## Intracellular metabolites of human BT-474 breast cancer cells after 24 h of 20 µM Fasnall versus vehicle

BT-474 human breast cancer cells were grown in RPMI-1640 with dialyzed serum and exposed to Fasnall or DMSO vehicle for 24 h, and metabolites were then extracted from the cells with cold methanol. Fasnall was introduced as an inhibitor of fatty acid synthase, the enzyme that builds palmitate from acetyl-CoA and malonyl-CoA. The study behind these data reports that it acts mainly as an inhibitor of mitochondrial respiratory Complex I, which oxidizes NADH.

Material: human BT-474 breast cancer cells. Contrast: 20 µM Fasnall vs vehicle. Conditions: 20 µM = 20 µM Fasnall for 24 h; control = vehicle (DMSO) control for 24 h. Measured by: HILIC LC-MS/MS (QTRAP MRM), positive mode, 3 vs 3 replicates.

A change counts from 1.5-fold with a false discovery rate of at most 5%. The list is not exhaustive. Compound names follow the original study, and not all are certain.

Of 36 compounds compared, 12 were higher and 5 lower in “20 µM” than in “control”.

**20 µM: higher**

| Metabolite | Fold change | Same direction in |
| --- | --- | --- |
| Lysine | 5.6× | 3/3 |
| Citrulline | 5.2× | 3/3 |
| NADH | 3.3× | 3/3 |
| Valine | 2.4× | 3/3 |
| Histidine | 2.2× | 3/3 |
| Leucine | 2.1× | 3/3 |
| Tryptophan | 2× | 3/3 |
| Threonine | 2× | 3/3 |
| Tyrosine | 2× | 3/3 |
| Isoleucine | 1.9× | 3/3 |
| Glutamine | 1.6× | 3/3 |
| Cyanocobalamin | 1.6× | 3/3 |

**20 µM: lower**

| Name | Fold change | Same direction in |
| --- | --- | --- |
| Malonyl-CoA | 3.4× | 3/3 |
| Urea | 2.1× | 3/3 |
| Adenosylcobalamin | 2.1× | 3/3 |
| Pantothenic acid | 1.8× | 3/3 |
| NAD+ | 1.6× | 3/3 |

NADH is higher and NAD+ lower, the redox shift expected when Complex I stops reoxidizing NADH. Several essential amino acids, including lysine, valine, leucine, histidine and tryptophan, rise about two-fold or more, while malonyl-CoA falls. Cyanocobalamin and pantothenic acid are vitamins supplied by the medium, and adenosylcobalamin is a cofactor form that cells make from medium cobalamin.